TCDM_08783, Phosphatidylinositol 4-phosphate 5-kinase in Trypanosoma cruzi

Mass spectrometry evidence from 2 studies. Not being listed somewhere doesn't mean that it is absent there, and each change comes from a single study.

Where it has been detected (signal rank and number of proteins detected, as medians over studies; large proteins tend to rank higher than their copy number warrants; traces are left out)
- cultured cells: no. 810 of 3400 (2 studies, 420 to 1200)
- cultured cells (Trypanosoma cruzi with Rattus norvegicus): no. 1400 of 3100 (1 study)

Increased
- metacyclic trypomastigotes vs epimastigotes, in Trypanosoma cruzi Sylvio X10 metacyclic trypomastigotes purified from culture vs Trypanosoma cruzi Sylvio X10 epimastigotes from axenic culture: 2.7-fold (n=4)
- cell-derived trypomastigotes vs epimastigotes, in Trypanosoma cruzi Sylvio X10 cell culture-derived trypomastigotes from infected H9-C2 cardiomyocyte cultures vs Trypanosoma cruzi Sylvio X10 epimastigotes from axenic culture: 1.7-fold (n=4)